# CD630_23050, Pilin protein in Clostridioides difficile

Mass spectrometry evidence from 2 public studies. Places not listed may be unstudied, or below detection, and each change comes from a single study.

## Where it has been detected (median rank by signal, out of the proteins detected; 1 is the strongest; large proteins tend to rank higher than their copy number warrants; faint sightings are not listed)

cultured cells (Clostridioides difficile with Agathobacter rectalis)	no. 650 of 1700 (1 study)
cultured cells	no. 860 of 1500 (2 studies, 790 to 930)

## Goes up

co-culture with Agathobacter rectalis vs mono-culture — Clostridioides difficile 630 grown anaerobically in mGAM medium — 1.6-fold (n=4)